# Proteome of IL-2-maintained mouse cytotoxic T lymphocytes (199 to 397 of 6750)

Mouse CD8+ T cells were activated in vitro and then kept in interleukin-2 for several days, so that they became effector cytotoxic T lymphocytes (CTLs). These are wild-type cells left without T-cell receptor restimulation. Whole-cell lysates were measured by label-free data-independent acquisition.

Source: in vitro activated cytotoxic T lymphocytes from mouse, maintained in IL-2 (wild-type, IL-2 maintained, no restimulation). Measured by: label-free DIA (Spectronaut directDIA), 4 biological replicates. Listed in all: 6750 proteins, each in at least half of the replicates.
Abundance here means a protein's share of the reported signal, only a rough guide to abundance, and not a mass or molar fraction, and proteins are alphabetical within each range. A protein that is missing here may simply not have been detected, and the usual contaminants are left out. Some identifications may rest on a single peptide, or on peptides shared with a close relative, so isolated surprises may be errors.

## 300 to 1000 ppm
Acly (ATP-citrate synthase)
Aco2 (Aconitate hydratase, mitochondrial)
Actr2 (Actin-related protein 2)
Aldh18a1 (Delta-1-pyrroline-5-carboxylate synthase)
Aldoc (Fructose-bisphosphate aldolase C)
Anp32a (Acidic leucine-rich nuclear phosphoprotein 32 family member A)
Anp32b (Acidic leucine-rich nuclear phosphoprotein 32 family member B)
Arf1 (ADP-ribosylation factor 1)
Arpc1b (Actin-related protein 2/3 complex subunit 1B)
Arpc2 (Actin-related protein 2/3 complex subunit 2)
Arpc4 (Actin-related protein 2/3 complex subunit 4)
Arpc5 (Actin-related protein 2/3 complex subunit 5)
Ass1 (Argininosuccinate synthase)
Atp1a1 (Sodium/potassium-transporting ATPase subunit alpha-1)
Calm1/Calm2/Calm3 (Calmodulin-1)
Cand1 (Cullin-associated NEDD8-dissociated protein 1)
Capg (Macrophage-capping protein)
Capza1 (F-actin-capping protein subunit alpha-1)
Capza2 (F-actin-capping protein subunit alpha-2)
Cdc42 (Cell division control protein 42 homolog)
Chd4 (Chromodomain-helicase-DNA-binding protein 4)
Cog3 (Conserved oligomeric Golgi complex subunit 3)
Copa (Coatomer subunit alpha)
Cotl1 (Coactosin-like protein)
Cs (Citrate synthase, mitochondrial)
Cse1l (Exportin-2)
Cyrib (CYFIP-related Rac1 interactor B)
Ddb1 (DNA damage-binding protein 1)
Dhx15 (ATP-dependent RNA helicase DHX15)
Dhx9 (ATP-dependent RNA helicase A)
Dnmt1 (DNA (cytosine-5)-methyltransferase 1)
Dpysl2 (Dihydropyrimidinase-related protein 2)
Dut (Deoxyuridine 5'-triphosphate nucleotidohydrolase)
Eef1b (Elongation factor 1-beta)
Eef1d (Elongation factor 1-delta)
Eftud2 (116 kDa U5 small nuclear ribonucleoprotein component)
Ehd4 (EH domain-containing protein 4)
Eif2s1 (Eukaryotic translation initiation factor 2 subunit 1)
Eif2s3y (Eukaryotic translation initiation factor 2 subunit 3, Y-linked)
Eif3b (Eukaryotic translation initiation factor 3 subunit B)
Eif3c (Eukaryotic translation initiation factor 3 subunit C)
Eif3l (Eukaryotic translation initiation factor 3 subunit L)
Eif4a3 (Eukaryotic initiation factor 4A-III)
Eif4g1 (Eukaryotic translation initiation factor 4 gamma 1)
Eprs1 (Bifunctional glutamate/proline--tRNA ligase)
Ero1a (ERO1-like protein alpha)
Ezr (Ezrin)
Fbl (rRNA 2'-O-methyltransferase fibrillarin)
Fdps (Farnesyl pyrophosphate synthase)
Fkbp4 (Peptidyl-prolyl cis-trans isomerase FKBP4)
Flna (Filamin-A)
Fubp1 (Far upstream element-binding protein 1)
Fus (RNA-binding protein FUS)
G3bp1 (Ras GTPase-activating protein-binding protein 1)
Ganab (Neutral alpha-glucosidase AB)
Gars1 (Glycine--tRNA ligase)
Gart (Trifunctional purine biosynthetic protein adenosine-3)
Gcn1 (Stalled ribosome sensor GCN1)
Gimap4 (GTPase IMAP family member 4)
Gnai2 (Guanine nucleotide-binding protein G(i) subunit alpha-2)
H2-D1 (H-2 class I histocompatibility antigen, D-B alpha chain)
H2-K1 (H-2 class I histocompatibility antigen, K-B alpha chain)
H2az1/H2az2 (Histone H2A.Z)
Hcls1 (Hematopoietic lineage cell-specific protein)
Hk1 (Hexokinase-1)
Hnrnpab (Heterogeneous nuclear ribonucleoprotein A/B)
Hnrnpd (Heterogeneous nuclear ribonucleoprotein D0)
Hnrnpf (Heterogeneous nuclear ribonucleoprotein F)
Hnrnpr (Heterogeneous nuclear ribonucleoprotein Q)
Hprt1 (Hypoxanthine-guanine phosphoribosyltransferase)
Hspa1a (Heat shock 70 kDa protein 1A)
Hspe1 (10 kDa heat shock protein, mitochondrial)
Hsph1 (Heat shock protein 105 kDa)
Hyou1 (Hypoxia up-regulated protein 1)
Iars1 (Isoleucine--tRNA ligase, cytoplasmic)
Impdh2 (Inosine-5'-monophosphate dehydrogenase 2)
Ipo5 (Importin-5)
Itgb2 (Integrin beta-2)
Kars1 (Lysine--tRNA ligase)
Khsrp (Far upstream element-binding protein 2)
Kpnb1 (Importin subunit beta-1)
Lars1 (Leucine--tRNA ligase, cytoplasmic)
Lbr (Delta(14)-sterol reductase LBR)
Lrrc59 (Leucine-rich repeat-containing protein 59)
Lta4h (Leukotriene A-4 hydrolase)
Mars1 (Methionine--tRNA ligase, cytoplasmic)
Mcm2 (DNA replication licensing factor MCM2)
Mcm4 (DNA replication licensing factor MCM4)
Mcm6 (DNA replication licensing factor MCM6)
Mcm7 (DNA replication licensing factor MCM7)
Mdh1 (Malate dehydrogenase, cytoplasmic)
Mthfd1 (C-1-tetrahydrofolate synthase, cytoplasmic)
Mthfd1l (Monofunctional C1-tetrahydrofolate synthase, mitochondrial)
Myh10 (Myosin-10)
Myh11 (Myosin-11)
Myl12b (Myosin regulatory light chain 12B)
Myo1g (Unconventional myosin-Ig)
Nars1 (Asparagine--tRNA ligase, cytoplasmic)
Nme1 (Nucleoside diphosphate kinase A)
Nono (Non-POU domain-containing octamer-binding protein)
Nop56 (Nucleolar protein 56)
Nsun2 (RNA cytosine C(5)-methyltransferase NSUN2)
Nup210 (Nuclear pore membrane glycoprotein 210)
Pabpc4 (Polyadenylate-binding protein)
Paics (Bifunctional phosphoribosylaminoimidazole carboxylase/phosphoribosylaminoimidazole succinocarboxamide synthetase)
Park7 (Parkinson disease protein 7 homolog)
Pcbp1 (Poly(rC)-binding protein 1)
Pdcd6ip (Programmed cell death 6-interacting protein)
Pdia4 (Protein disulfide-isomerase A4)
Pdia6 (Protein disulfide-isomerase A6)
Pgd (6-phosphogluconate dehydrogenase, decarboxylating)
Pgm1 (Phosphoglucomutase-1)
Phb1 (Prohibitin 1)
Phb2 (Prohibitin-2)
Ppib (Peptidyl-prolyl cis-trans isomerase B)
Ppp1cc (Serine/threonine-protein phosphatase PP1-gamma catalytic subunit)
Ppp2r1a (Serine/threonine-protein phosphatase 2A 65 kDa regulatory subunit A alpha isoform)
Prdx5 (Peroxiredoxin-5, mitochondrial)
Prdx6 (Peroxiredoxin-6)
Prep (Prolyl endopeptidase)
Prpf19 (Pre-mRNA-processing factor 19)
Psat1 (Phosphoserine aminotransferase)
Psma1 (Proteasome subunit alpha type-1)
Psma7 (Proteasome subunit alpha type-7)
Psmb1 (Proteasome subunit beta type-1)
Psmc2 (26S proteasome regulatory subunit 7)
Psmc3 (26S proteasome regulatory subunit 6A)
Psmd1 (26S proteasome non-ATPase regulatory subunit 1)
Psmd2 (26S proteasome non-ATPase regulatory subunit 2)
Psme2 (Proteasome activator complex subunit 2)
Ptbp1 (Polypyrimidine tract-binding protein 1)
Rac2 (Ras-related C3 botulinum toxin substrate 2)
Ranbp1 (Ran-specific GTPase-activating protein)
Rars1 (Arginine--tRNA ligase, cytoplasmic)
Rbbp4 (Histone-binding protein RBBP4)
Rcc2 (Protein RCC2)
Rpl14 (Large ribosomal subunit protein eL14)
Rpl17 (Large ribosomal subunit protein uL22)
Rpl18a (Large ribosomal subunit protein eL20)
Rpl19 (Large ribosomal subunit protein eL19)
Rpl22 (Large ribosomal subunit protein eL22)
Rpl23a (Large ribosomal subunit protein uL23)
Rpl24 (Large ribosomal subunit protein eL24)
Rpl26 (Large ribosomal subunit protein uL24)
Rpl27a (Large ribosomal subunit protein uL15)
Rpl28 (Large ribosomal subunit protein eL28)
Rpl31 (Large ribosomal subunit protein eL31)
Rpl32 (Large ribosomal subunit protein eL32)
Rpl34 (Large ribosomal subunit protein eL34)
Rpl35 (Large ribosomal subunit protein uL29)
Rpl35a (Large ribosomal subunit protein eL33)
Rpl38 (Large ribosomal subunit protein eL38)
Rpl9 (Large ribosomal subunit protein uL6)
Rpn1 (Dolichyl-diphosphooligosaccharide--protein glycosyltransferase subunit 1)
Rpn2 (Dolichyl-diphosphooligosaccharide--protein glycosyltransferase subunit 2)
Rps17 (Small ribosomal subunit protein eS17)
Rps20 (Small ribosomal subunit protein uS10)
Rps21 (Small ribosomal subunit protein eS21)
Rps23 (Small ribosomal subunit protein uS12)
Rps24 (Small ribosomal subunit protein eS24)
Rps28 (Small ribosomal subunit protein eS28)
Ruvbl2 (RuvB-like 2)
S100a6 (Protein S100-A6)
Sars1 (Serine--tRNA ligase, cytoplasmic)
Septin9 (Septin-9)
Set (Protein SET)
Sf3b1 (Splicing factor 3B subunit 1)
Sf3b3 (Splicing factor 3B subunit 3)
Slc25a3 (Solute carrier family 25 member 3)
Slc3a2 (Amino acid transporter heavy chain SLC3A2)
Smarca5 (SWI/SNF-related matrix-associated actin-dependent regulator of chromatin subfamily A member 5)
Smc2 (Structural maintenance of chromosomes protein 2)
Smc4 (Structural maintenance of chromosomes protein 4)
Snrnp200 (U5 small nuclear ribonucleoprotein 200 kDa helicase)
Snrpd3 (Small nuclear ribonucleoprotein Sm D3)
Sod1 (Superoxide dismutase [Cu-Zn])
Sptan1 (Spectrin alpha chain, non-erythrocytic 1)
Sptbn1 (Spectrin beta chain, non-erythrocytic 1)
Srsf1 (Serine/arginine-rich splicing factor 1)
Ssb (Lupus La protein homolog)
Stat1 (Signal transducer and activator of transcription 1)
Stmn1 (Stathmin)
Sub1 (Activated RNA polymerase II transcriptional coactivator p15)
Supt16h (FACT complex subunit SPT16)
Syncrip (Heterogeneous nuclear ribonucleoprotein Q)
Tapbp (Tapasin)
Tfrc (Transferrin receptor protein 1)
Tmpo (Lamina-associated polypeptide 2, isoforms beta/delta/epsilon/gamma)
Tpm4 (Tropomyosin alpha-4 chain)
Tpp2 (Tripeptidyl-peptidase 2)
Tpr (Nucleoprotein TPR)
Trim28 (Transcription intermediary factor 1-beta)
Tuba4a (Tubulin alpha-4A chain)
Ube2l3 (Ubiquitin-conjugating enzyme E2 L3)
Vdac1 (Non-selective voltage-gated ion channel VDAC1)
Vdac2 (Non-selective voltage-gated ion channel VDAC2)
Xpo1 (Exportin-1)
Ybx1 (Y-box-binding protein 1)
Ywhah (14-3-3 protein eta)